ANK2 – Ankyrin 2, Sus scrofa

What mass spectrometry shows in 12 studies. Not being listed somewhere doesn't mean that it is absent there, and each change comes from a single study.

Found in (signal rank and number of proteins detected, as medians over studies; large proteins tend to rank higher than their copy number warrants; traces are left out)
  cerebral cortex  #97 of 4600 (1 study)
  caudate nucleus  #150 of 5100 (1 study)
  heart left ventricle  #280 of 3500 (1 study)
  ileal contents  #96 of 270 (1 study)
  right atrium  #670 of 5200 (1 study)
  left atrium  #700 of 5200 (1 study)
  right ventricle  #900 of 5000 (1 study)
  left ventricle  #980 of 5000 (1 study)
  granulosa cells  #1300 of 4300 (1 study)
  pancreatic ductal organoids  #2100 of 8300 (1 study)
  heart  #1200 of 2400 (1 study)
  kidney  #1700 of 3300 (1 study)
  skeletal muscle  #1700 of 3000 (1 study)
  pancreas  #2600 of 6500 (2 studies, 2100 to 3200)
  duodenum  #2400 of 3500 (1 study)